# Rat INS-1E insulinoma cells after 4 hours of palmitate versus untreated

INS-1E cells are a rat insulinoma line that secretes insulin and is used to model β-cell lipotoxicity. Palmitate, the most common saturated free fatty acid in blood, impairs β-cell function and survival when elevated for long periods. Cells exposed to 0.4 mM albumin-bound palmitate for 4 hours are compared with cells harvested at the start of exposure.

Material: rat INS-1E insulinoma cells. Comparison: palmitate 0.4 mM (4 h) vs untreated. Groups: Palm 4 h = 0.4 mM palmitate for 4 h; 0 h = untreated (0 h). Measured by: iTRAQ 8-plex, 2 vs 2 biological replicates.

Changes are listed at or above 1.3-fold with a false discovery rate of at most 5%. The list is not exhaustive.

Of 5719 proteins compared, none was higher and 4 lower in “Palm 4 h” than in “0 h”.

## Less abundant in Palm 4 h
  3-hydroxy-3-methylglutaryl-coenzyme A reductase (Hmgcr) [2.1x, 2/2 agree]
  Protein LOC683295 (LOC683295) [2x, 2/2 agree]
  Inositol 1,4,5-trisphosphate receptor type 3 (Itpr3) [1.9x, 2/2 agree]
  Calmodulin (Calm1) [1.9x, 2/2 agree]

Few proteins move this early. HMG-CoA reductase, the rate-limiting enzyme of cholesterol synthesis, is lower, as are the IP3 receptor Itpr3 and calmodulin.